## CTHT_0048610, Uncharacterized protein in Chaetomium thermophilum

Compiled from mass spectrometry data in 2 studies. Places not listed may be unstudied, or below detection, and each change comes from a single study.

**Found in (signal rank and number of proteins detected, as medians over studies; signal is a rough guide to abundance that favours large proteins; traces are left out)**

- cultured cells | #2600 of 5000 (1 study)

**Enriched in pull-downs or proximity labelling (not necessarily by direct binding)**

- anti-FLAG pull-downs from Chaetomium thermophilum membranes; SND3-TwinStrep/CCDC47-FLAG pull-down vs wild-type control pull-down: quantified only in SND3/CCDC47 IP (n=4)
- ribosome-pellet fraction of anti-FLAG pull-downs from Chaetomium thermophilum membranes; SND3-TwinStrep/CCDC47-FLAG pull-down vs wild-type control pull-down, both in the ribosome-pellet fraction: quantified only in SND3/CCDC47 pellet (n=4)